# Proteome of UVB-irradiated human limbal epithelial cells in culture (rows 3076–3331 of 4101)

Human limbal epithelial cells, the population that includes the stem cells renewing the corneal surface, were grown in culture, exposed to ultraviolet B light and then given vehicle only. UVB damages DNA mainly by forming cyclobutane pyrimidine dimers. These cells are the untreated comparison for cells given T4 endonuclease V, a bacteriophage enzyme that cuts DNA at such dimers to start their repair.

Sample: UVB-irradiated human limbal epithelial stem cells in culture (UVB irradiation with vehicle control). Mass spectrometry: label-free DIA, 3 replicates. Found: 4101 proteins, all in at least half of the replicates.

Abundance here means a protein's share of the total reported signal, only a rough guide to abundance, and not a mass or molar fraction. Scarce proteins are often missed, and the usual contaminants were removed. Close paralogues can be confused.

3076. MICAL-like protein 2 (MICALL2) [Q8IY33] | 28 ppm
3077. [F-actin]-monooxygenase MICAL2 (MICAL2) [O94851] | 28 ppm
3078. GPI-anchor transamidase component PIGU (PIGU) [Q9H490] | 28 ppm
3079. Gamma-tubulin complex component 3 (TUBGCP3) [Q96CW5] | 28 ppm
3080. FYVE and coiled-coil domain-containing protein 1 (FYCO1) [Q9BQS8] | 28 ppm
3081. AH receptor-interacting protein (AIP) [O00170] | 28 ppm
3082. Protein kinase C iota type (PRKCI) [P41743] | 28 ppm
3083. Nibrin (NBN) [O60934] | 28 ppm
3084. Protein wntless homolog (WLS) [Q5T9L3] | 28 ppm
3085. Receptor-type tyrosine-protein phosphatase epsilon (PTPRE) [P23469] | 28 ppm
3086. YTH domain-containing family protein 1 (YTHDF1) [Q9BYJ9] | 28 ppm
3087. Mitochondrial inner membrane m-AAA protease component paraplegin (SPG7) [Q9UQ90] | 28 ppm
3088. Protein FRG1 (FRG1) [Q14331] | 28 ppm
3089. Protein FAM83A (FAM83A) [Q86UY5] | 28 ppm
3090. Carbamoyl-phosphate synthase [ammonia], mitochondrial (CPS1) [P31327] | 28 ppm
3091. Protein N-terminal asparagine amidohydrolase (NTAN1) [Q96AB6] | 28 ppm
3092. Rho GTPase-activating protein 10 (ARHGAP10) [A1A4S6] | 28 ppm
3093. Ribosomal protein S6 kinase alpha-4 (RPS6KA4) [O75676] | 28 ppm
3094. PCI domain-containing protein 2 (PCID2) [Q5JVF3] | 28 ppm
3095. E3 ubiquitin-protein ligase NEDD4-like (NEDD4L) [Q96PU5] | 28 ppm
3096. Trafficking protein particle complex subunit 11 (TRAPPC11) [Q7Z392] | 28 ppm
3097. Prolow-density lipoprotein receptor-related protein 1 (LRP1) [Q07954] | 28 ppm
3098. MOB kinase activator 3A (MOB3A) [Q96BX8] | 28 ppm
3099. Tax1-binding protein 1 (TAX1BP1) [Q86VP1] | 28 ppm
3100. General transcription factor 3C polypeptide 2 (GTF3C2) [Q8WUA4] | 28 ppm
3101. Cyclin-dependent kinase 18 (CDK18) [Q07002] | 28 ppm
3102. Ubiquitin conjugation factor E4 B (UBE4B) [O95155] | 28 ppm
3103. Zinc finger FYVE domain-containing protein 1 (ZFYVE1) [Q9HBF4] | 28 ppm
3104. Solute carrier family 35 member E1 (SLC35E1) [Q96K37] | 28 ppm
3105. Proto-oncogene c-Rel (REL) [Q04864] | 28 ppm
3106. Immunity-related GTPase family Q protein (IRGQ) [Q8WZA9] | 28 ppm
3107. Protein FAM83F (FAM83F) [Q8NEG4] | 28 ppm
3108. Arf-GAP with SH3 domain, ANK repeat and PH domain-containing protein 2 (ASAP2) [O43150] | 28 ppm
3109. Glycolipid transfer protein (GLTP) [Q9NZD2] | 28 ppm
3110. Phosphatidylinositol 3-kinase catalytic subunit type 3 (PIK3C3) [Q8NEB9] | 28 ppm
3111. Adenosine 5'-monophosphoramidase HINT3 (HINT3) [Q9NQE9] | 28 ppm
3112. Intersectin-2 (ITSN2) [Q9NZM3] | 28 ppm
3113. DnaJ homolog subfamily B member 2 (DNAJB2) [P25686] | 28 ppm
3114. Phosphatidylinositol 3-kinase regulatory subunit alpha (PIK3R1) [P27986] | 27 ppm
3115. Syncoilin (SYNC) [Q9H7C4] | 27 ppm
3116. Unconventional myosin-IXb (MYO9B) [Q13459] | 27 ppm
3117. Glutaminyl-peptide cyclotransferase-like protein (QPCTL) [Q9NXS2] | 27 ppm
3118. NLR family member X1 (NLRX1) [Q86UT6] | 27 ppm
3119. Serine/threonine-protein phosphatase 2A 56 kDa regulatory subunit alpha isoform (PPP2R5A) [Q15172] | 27 ppm
3120. Notchless protein homolog 1 (NLE1) [Q9NVX2] | 27 ppm
3121. RNA polymerase I-specific transcription initiation factor RRN3 (RRN3) [Q9NYV6] | 27 ppm
3122. Misshapen-like kinase 1 (MINK1) [Q8N4C8] | 27 ppm
3123. Tumor necrosis factor alpha-induced protein 3 (TNFAIP3) [P21580] | 27 ppm
3124. Suppressor of SWI4 1 homolog (PPAN) [Q9NQ55] | 27 ppm
3125. DNA repair protein complementing XP-C cells (XPC) [Q01831] | 27 ppm
3126. Armadillo repeat-containing protein 8 (ARMC8) [Q8IUR7] | 27 ppm
3127. Ubiquitin-like-conjugating enzyme ATG3 (ATG3) [Q9NT62] | 27 ppm
3128. MAP kinase-activated protein kinase 2 (MAPKAPK2) [P49137] | 27 ppm
3129. Guided entry of tail-anchored proteins factor 1 (GET1) [O00258] | 27 ppm
3130. Brefeldin A-inhibited guanine nucleotide-exchange protein 2 (ARFGEF2) [Q9Y6D5] | 27 ppm
3131. GATOR2 complex protein MIOS (MIOS) [Q9NXC5] | 27 ppm
3132. Putative ATP-dependent RNA helicase DHX57 (DHX57) [Q6P158] | 27 ppm
3133. Ubiquitin carboxyl-terminal hydrolase 39 (USP39) [Q53GS9] | 27 ppm
3134. Proteasome assembly chaperone 1 (PSMG1) [O95456] | 27 ppm
3135. Constitutive coactivator of peroxisome proliferator-activated receptor gamma (FAM120B) [Q96EK7] | 27 ppm
3136. General transcription and DNA repair factor IIH helicase/translocase subunit XPB (ERCC3) [P19447] | 27 ppm
3137. Spectrin beta chain, non-erythrocytic 2 (SPTBN2) [O15020] | 27 ppm
3138. Adenosine deaminase (ADA) [P00813] | 27 ppm
3139. Large ribosomal subunit protein mL48 (MRPL48) [Q96GC5] | 27 ppm
3140. Nucleotide exchange factor SIL1 (SIL1) [Q9H173] | 27 ppm
3141. Rho GTPase-activating protein 35 (ARHGAP35) [Q9NRY4] | 27 ppm
3142. Transforming growth factor-beta receptor-associated protein 1 (TGFBRAP1) [Q8WUH2] | 27 ppm
3143. Glutathione S-transferase theta-1 (GSTT1) [P30711] | 27 ppm
3144. Autophagy-related protein 9A (ATG9A) [Q7Z3C6] | 27 ppm
3145. Deoxynucleoside triphosphate triphosphohydrolase SAMHD1 (SAMHD1) [Q9Y3Z3] | 27 ppm
3146. Supervillin (SVIL) [O95425] | 27 ppm
3147. Protein SDA1 homolog (SDAD1) [Q9NVU7] | 27 ppm
3148. Laminin subunit gamma-1 (LAMC1) [P11047] | 27 ppm
3149. Oxysterol-binding protein-related protein 10 (OSBPL10) [Q9BXB5] | 27 ppm
3150. Nuclear pore complex protein Nup88 (NUP88) [Q99567] | 27 ppm
3151. CLIP-associating protein 1 (CLASP1) [Q7Z460] | 27 ppm
3152. Target of rapamycin complex subunit LST8 (MLST8) [Q9BVC4] | 26 ppm
3153. Protein TANC1 (TANC1) [Q9C0D5] | 26 ppm
3154. Metalloendopeptidase OMA1, mitochondrial (OMA1) [Q96E52] | 26 ppm
3155. Heme A synthase COX15 (COX15) [Q7KZN9] | 26 ppm
3156. TELO2-interacting protein 2 (TTI2) [Q6NXR4] | 26 ppm
3157. Estradiol 17-beta-dehydrogenase 11 (HSD17B11) [Q8NBQ5] | 26 ppm
3158. Gamma-adducin (ADD3) [Q9UEY8] | 26 ppm
3159. E3 ubiquitin-protein ligase DTX3L (DTX3L) [Q8TDB6] | 26 ppm
3160. TBC1 domain family member 5 (TBC1D5) [Q92609] | 26 ppm
3161. A-kinase anchor protein 8 (AKAP8) [O43823] | 26 ppm
3162. Glypican-1 (GPC1) [P35052] | 26 ppm
3163. Translation initiation factor IF-3, mitochondrial (MTIF3) [Q9H2K0] | 26 ppm
3164. SPRY domain-containing protein 7 (SPRYD7) [Q5W111] | 26 ppm
3165. Zinc finger CCCH domain-containing protein 13 (ZC3H13) [Q5T200] | 26 ppm
3166. Melanoma inhibitory activity protein 2 (MIA2) [Q96PC5] | 26 ppm
3167. Metaxin-3 (MTX3) [Q5HYI7] | 26 ppm
3168. RAC-beta serine/threonine-protein kinase (AKT2) [P31751] | 26 ppm
3169. Mitochondrial import inner membrane translocase subunit TIM16 (PAM16) [Q9Y3D7] | 26 ppm
3170. Eukaryotic translation initiation factor 4E type 2 (EIF4E2) [O60573] | 26 ppm
3171. Rho GTPase-activating protein 17 (ARHGAP17) [Q68EM7] | 26 ppm
3172. Protein arginine methyltransferase NDUFAF7, mitochondrial (NDUFAF7) [Q7L592] | 26 ppm
3173. Deoxyribose-phosphate aldolase (DERA) [Q9Y315] | 26 ppm
3174. Poly(A)-specific ribonuclease PARN (PARN) [O95453] | 26 ppm
3175. DDB1- and CUL4-associated factor 8 (DCAF8) [Q5TAQ9] | 26 ppm
3176. Protein adenylyltransferase SelO, mitochondrial (SELENOO) [Q9BVL4] | 26 ppm
3177. Sortilin-related receptor (SORL1) [Q92673] | 26 ppm
3178. RNA-binding protein 34 (RBM34) [P42696] | 26 ppm
3179. Syndetin (VPS50) [Q96JG6] | 26 ppm
3180. Trimethyllysine dioxygenase, mitochondrial (TMLHE) [Q9NVH6] | 26 ppm
3181. Neurofilament light polypeptide (NEFL) [P07196] | 26 ppm
3182. Ubiquitin-conjugating enzyme E2 variant 3 (UEVLD) [Q8IX04] | 26 ppm
3183. Ubiquitin carboxyl-terminal hydrolase 4 (USP4) [Q13107] | 26 ppm
3184. Myeloid leukemia factor 2 (MLF2) [Q15773] | 26 ppm
3185. Stearoyl-CoA desaturase 5 (SCD5) [Q86SK9] | 26 ppm
3186. Armadillo repeat-containing X-linked protein 2 (ARMCX2) [Q7L311] | 26 ppm
3187. Ribosomal oxygenase 1 (RIOX1) [Q9H6W3] | 26 ppm
3188. Transmembrane and coiled-coil domain protein 3 (TMCC3) [Q9ULS5] | 26 ppm
3189. Tumor necrosis factor receptor superfamily member 6 (FAS) [P25445] | 26 ppm
3190. Phosducin-like protein (PDCL) [Q13371] | 26 ppm
3191. Guanine nucleotide-binding protein subunit alpha-15 (GNA15) [P30679] | 26 ppm
3192. CKLF-like MARVEL transmembrane domain-containing protein 6 (CMTM6) [Q9NX76] | 26 ppm
3193. Protein KRI1 homolog (KRI1) [Q8N9T8] | 26 ppm
3194. Phosphatidate cytidylyltransferase 2 (CDS2) [O95674] | 26 ppm
3195. Trans-Golgi network integral membrane protein 2 (TGOLN2) [O43493] | 25 ppm
3196. WD repeat and FYVE domain-containing protein 2 (WDFY2) [Q96P53] | 25 ppm
3197. Trafficking protein particle complex subunit 12 (TRAPPC12) [Q8WVT3] | 25 ppm
3198. SID1 transmembrane family member 2 (SIDT2) [Q8NBJ9] | 25 ppm
3199. Probable U3 small nucleolar RNA-associated protein 11 (UTP11) [Q9Y3A2] | 25 ppm
3200. Son of sevenless homolog 1 (SOS1) [Q07889] | 25 ppm
3201. Protein BUD31 homolog (BUD31) [P41223] | 25 ppm
3202. Serine/threonine-protein phosphatase 2B catalytic subunit gamma isoform (PPP3CC) [P48454] | 25 ppm
3203. CCR4-NOT transcription complex subunit 4 (CNOT4) [O95628] | 25 ppm
3204. Exonuclease 3'-5' domain-containing protein 2 (EXD2) [Q9NVH0] | 25 ppm
3205. Nuclear inhibitor of protein phosphatase 1 (PPP1R8) [Q12972] | 25 ppm
3206. Alpha-2-macroglobulin-like protein 1 (A2ML1) [A8K2U0] | 25 ppm
3207. Zinc finger RNA-binding protein (ZFR) [Q96KR1] | 25 ppm
3208. Phosphorylated adapter RNA export protein (PHAX) [Q9H814] | 25 ppm
3209. Cytochrome c oxidase assembly factor 7 (COA7) [Q96BR5] | 25 ppm
3210. Peptidyl-tRNA hydrolase (PTRH1) [Q86Y79] | 25 ppm
3211. Tumor protein D53 (TPD52L1) [Q16890] | 25 ppm
3212. Acidic fibroblast growth factor intracellular-binding protein (FIBP) [O43427] | 25 ppm
3213. Guanine nucleotide exchange factor MSS4 (RABIF) [P47224] | 25 ppm
3214. Dedicator of cytokinesis protein 1 (DOCK1) [Q14185] | 25 ppm
3215. Sorting nexin-8 (SNX8) [Q9Y5X2] | 25 ppm
3216. F-BAR domain only protein 2 (FCHO2) [Q0JRZ9] | 25 ppm
3217. RNA-binding protein 10 (RBM10) [P98175] | 25 ppm
3218. HAUS augmin-like complex subunit 5 (HAUS5) [O94927] | 25 ppm
3219. Dual E2 ubiquitin-conjugating enzyme/E3 ubiquitin-protein ligase BIRC6 (BIRC6) [Q9NR09] | 25 ppm
3220. Up-regulator of cell proliferation (URGCP) [Q8TCY9] | 25 ppm
3221. Inositol-3-phosphate synthase 1 (ISYNA1) [Q9NPH2] | 25 ppm
3222. COMM domain-containing protein 3 (COMMD3) [Q9UBI1] | 25 ppm
3223. TGF-beta-activated kinase 1 and MAP3K7-binding protein 1 (TAB1) [Q15750] | 25 ppm
3224. Peroxidasin homolog (PXDN) [Q92626] | 25 ppm
3225. Integrator complex assembly factor WDR73 (WDR73) [Q6P4I2] | 25 ppm
3226. Paired amphipathic helix protein Sin3a (SIN3A) [Q96ST3] | 25 ppm
3227. Ribosome production factor 1 (RPF1) [Q9H9Y2] | 25 ppm
3228. Cyclin-dependent kinase 5 (CDK5) [Q00535] | 25 ppm
3229. tRNA (guanine(26)-N(2))-dimethyltransferase (TRMT1) [Q9NXH9] | 25 ppm
3230. Tetratricopeptide repeat protein 7B (TTC7B) [Q86TV6] | 25 ppm
3231. Tumor protein p53-inducible protein 11 (TP53I11) [O14683] | 25 ppm
3232. PAX3- and PAX7-binding protein 1 (PAXBP1) [Q9Y5B6] | 25 ppm
3233. Colorectal mutant cancer protein (MCC) [P23508] | 25 ppm
3234. Leucine-rich repeat-containing protein 1 (LRRC1) [Q9BTT6] | 25 ppm
3235. Ferrochelatase, mitochondrial (FECH) [P22830] | 25 ppm
3236. Serine/threonine-protein phosphatase 6 regulatory subunit 1 (PPP6R1) [Q9UPN7] | 24 ppm
3237. Pseudouridylate synthase RPUSD2 (RPUSD2) [Q8IZ73] | 24 ppm
3238. Pleckstrin homology-like domain family A member 3 (PHLDA3) [Q9Y5J5] | 24 ppm
3239. Short/branched chain specific acyl-CoA dehydrogenase, mitochondrial (ACADSB) [P45954] | 24 ppm
3240. Protein mono-ADP-ribosyltransferase PARP9 (PARP9) [Q8IXQ6] | 24 ppm
3241. Structural maintenance of chromosomes flexible hinge domain-containing protein 1 (SMCHD1) [A6NHR9] | 24 ppm
3242. GPI ethanolamine phosphate transferase 2, catalytic subunit (PIGG) [Q5H8A4] | 24 ppm
3243. Glycogen synthase kinase-3 alpha (GSK3A) [P49840] | 24 ppm
3244. Integrator complex subunit 1 (INTS1) [Q8N201] | 24 ppm
3245. Rho guanine nucleotide exchange factor 12 (ARHGEF12) [Q9NZN5] | 24 ppm
3246. Tripartite motif-containing protein 26 (TRIM26) [Q12899] | 24 ppm
3247. Cyclin-K (CCNK) [O75909] | 24 ppm
3248. NFU1 iron-sulfur cluster scaffold homolog, mitochondrial (NFU1) [Q9UMS0] | 24 ppm
3249. Cancer-related nucleoside-triphosphatase (NTPCR) [Q9BSD7] | 24 ppm
3250. Chromodomain-helicase-DNA-binding protein 2 (CHD2) [O14647] | 24 ppm
3251. NADH dehydrogenase [ubiquinone] 1 alpha subcomplex subunit 5 (NDUFA5) [Q16718] | 24 ppm
3252. Palmitoyltransferase ZDHHC13 (ZDHHC13) [Q8IUH4] | 24 ppm
3253. TRIO and F-actin-binding protein (TRIOBP) [Q9H2D6] | 24 ppm
3254. Interleukin-1 receptor-associated kinase 4 (IRAK4) [Q9NWZ3] | 24 ppm
3255. Nucleoporin NDC1 (NDC1) [Q9BTX1] | 24 ppm
3256. tRNA-splicing endonuclease subunit Sen34 (TSEN34) [Q9BSV6] | 24 ppm
3257. Coiled-coil domain-containing protein 91 (CCDC91) [Q7Z6B0] | 24 ppm
3258. [F-actin]-monooxygenase MICAL1 (MICAL1) [Q8TDZ2] | 24 ppm
3259. tRNA endonuclease ANKZF1 (ANKZF1) [Q9H8Y5] | 24 ppm
3260. Splicing factor 3B subunit 5 (SF3B5) [Q9BWJ5] | 24 ppm
3261. Phosphatidylinositol 4-kinase alpha (PI4KA) [P42356] | 24 ppm
3262. WD repeat-containing protein 47 (WDR47) [O94967] | 24 ppm
3263. Tetraspanin-14 (TSPAN14) [Q8NG11] | 24 ppm
3264. Ribonuclease P protein subunit p38 (RPP38) [P78345] | 24 ppm
3265. N(6)-adenosine-methyltransferase catalytic subunit METTL3 (METTL3) [Q86U44] | 24 ppm
3266. Phosphatidylinositol 5-phosphate 4-kinase type-2 beta (PIP4K2B) [P78356] | 24 ppm
3267. Rhomboid domain-containing protein 2 (RHBDD2) [Q6NTF9] | 24 ppm
3268. E3 ubiquitin-protein ligase TRIM56 (TRIM56) [Q9BRZ2] | 24 ppm
3269. Small subunit processome component 20 homolog (UTP20) [O75691] | 24 ppm
3270. Semaphorin-4B (SEMA4B) [Q9NPR2] | 24 ppm
3271. Methionyl-tRNA formyltransferase, mitochondrial (MTFMT) [Q96DP5] | 24 ppm
3272. NF-kappa-B-repressing factor (NKRF) [O15226] | 24 ppm
3273. Small ribosomal subunit protein mS25 (MRPS25) [P82663] | 24 ppm
3274. Cerebral cavernous malformations 2 protein (CCM2) [Q9BSQ5] | 24 ppm
3275. 2-oxoisovalerate dehydrogenase subunit alpha, mitochondrial (BCKDHA) [P12694] | 24 ppm
3276. Proteasome assembly chaperone 3 (PSMG3) [Q9BT73] | 24 ppm
3277. TBC1 domain family member 22A (TBC1D22A) [Q8WUA7] | 24 ppm
3278. Mannose-6-phosphate isomerase (MPI) [P34949] | 24 ppm
3279. Cyclin-dependent kinase 7 (CDK7) [P50613] | 24 ppm
3280. THO complex subunit 6 (THOC6) [Q86W42] | 24 ppm
3281. Polypeptide N-acetylgalactosaminyltransferase 5 (GALNT5) [Q7Z7M9] | 23 ppm
3282. Golgin subfamily A member 3 (GOLGA3) [Q08378] | 23 ppm
3283. Cytokine-like nuclear factor N-PAC (GLYR1) [Q49A26] | 23 ppm
3284. NADH-ubiquinone oxidoreductase chain 5 (MT-ND5) [P03915] | 23 ppm
3285. Peroxisomal membrane protein 4 (PXMP4) [Q9Y6I8] | 23 ppm
3286. Pre-mRNA-splicing factor 38B (PRPF38B) [Q5VTL8] | 23 ppm
3287. Serine/threonine-protein phosphatase 6 regulatory ankyrin repeat subunit A (ANKRD28) [O15084] | 23 ppm
3288. Poly(A) RNA polymerase, mitochondrial (MTPAP) [Q9NVV4] | 23 ppm
3289. Rho GTPase-activating protein 8 (ARHGAP8) [P85298] | 23 ppm
3290. E3 ubiquitin-protein ligase MYCBP2 (MYCBP2) [O75592] | 23 ppm
3291. Lysine-specific histone demethylase 1A (KDM1A) [O60341] | 23 ppm
3292. Terminal uridylyltransferase 7 (TUT7) [Q5VYS8] | 23 ppm
3293. Anaphase-promoting complex subunit 7 (ANAPC7) [Q9UJX3] | 23 ppm
3294. Starch-binding domain-containing protein 1 (STBD1) [O95210] | 23 ppm
3295. Solute carrier family 25 member 16 (SLC25A16) [P16260] | 23 ppm
3296. AP-4 complex subunit mu-1 (AP4M1) [O00189] | 23 ppm
3297. H/ACA ribonucleoprotein complex subunit 1 (GAR1) [Q9NY12] | 23 ppm
3298. Protein Hook homolog 3 (HOOK3) [Q86VS8] | 23 ppm
3299. Torsin-4A (TOR4A) [Q9NXH8] | 23 ppm
3300. tRNA (adenine(58)-N(1))-methyltransferase non-catalytic subunit TRM6 (TRMT6) [Q9UJA5] | 23 ppm
3301. Mitochondrial ribosome and complex I assembly factor AltMIEF1 (MIEF1) [L0R8F8] | 23 ppm
3302. Sideroflexin-4 (SFXN4) [Q6P4A7] | 23 ppm
3303. E3 ubiquitin-protein ligase XIAP (XIAP) [P98170] | 23 ppm
3304. Tuberin (TSC2) [P49815] | 23 ppm
3305. Mannosyl-oligosaccharide 1,2-alpha-mannosidase IB (MAN1A2) [O60476] | 23 ppm
3306. Monoacylglycerol lipase ABHD6 (ABHD6) [Q9BV23] | 23 ppm
3307. Chloride channel CLIC-like protein 1 (CLCC1) [Q96S66] | 23 ppm
3308. CCR4-NOT transcription complex subunit 9 (CNOT9) [Q92600] | 23 ppm
3309. Formin-binding protein 1-like (FNBP1L) [Q5T0N5] | 23 ppm
3310. CTTNBP2 N-terminal-like protein (CTTNBP2NL) [Q9P2B4] | 23 ppm
3311. Sodium-coupled neutral amino acid transporter 5 (SLC38A5) [Q8WUX1] | 23 ppm
3312. Mitochondrial peptide methionine sulfoxide reductase (MSRA) [Q9UJ68] | 23 ppm
3313. Mitogen-activated protein kinase 7 (MAPK7) [Q13164] | 23 ppm
3314. Serine/arginine-rich splicing factor 4 (SRSF4) [Q08170] | 23 ppm
3315. Golgi to ER traffic protein 4 homolog (GET4) [Q7L5D6] | 23 ppm
3316. Proton-coupled zinc antiporter SLC30A9, mitochondrial (SLC30A9) [Q6PML9] | 23 ppm
3317. E3 ubiquitin-protein ligase MARCHF5 (MARCHF5) [Q9NX47] | 23 ppm
3318. Plexin-A1 (PLXNA1) [Q9UIW2] | 23 ppm
3319. Nonsense-mediated mRNA decay factor SMG8 (SMG8) [Q8ND04] | 23 ppm
3320. Golgi integral membrane protein 4 (GOLIM4) [O00461] | 23 ppm
3321. tRNA (adenine(58)-N(1))-methyltransferase catalytic subunit TRMT61A (TRMT61A) [Q96FX7] | 23 ppm
3322. Zinc finger C3HC-type protein 1 (ZC3HC1) [Q86WB0] | 22 ppm
3323. NAD-dependent protein deacetylase sirtuin-2 (SIRT2) [Q8IXJ6] | 22 ppm
3324. Partitioning defective 3 homolog (PARD3) [Q8TEW0] | 22 ppm
3325. Phosphatidylinositol-3,5-bisphosphate 3-phosphatase MTMR6 (MTMR6) [Q9Y217] | 22 ppm
3326. Alpha-mannosidase 2C1 (MAN2C1) [Q9NTJ4] | 22 ppm
3327. RWD domain-containing protein 4 (RWDD4) [Q6NW29] | 22 ppm
3328. Tumor necrosis factor receptor type 1-associated DEATH domain protein (TRADD) [Q15628] | 22 ppm
3329. Uridine-cytidine kinase-like 1 (UCKL1) [Q9NWZ5] | 22 ppm
3330. Regulatory-associated protein of mTOR (RPTOR) [Q8N122] | 22 ppm
3331. Cyclin-T2 (CCNT2) [O60583] | 22 ppm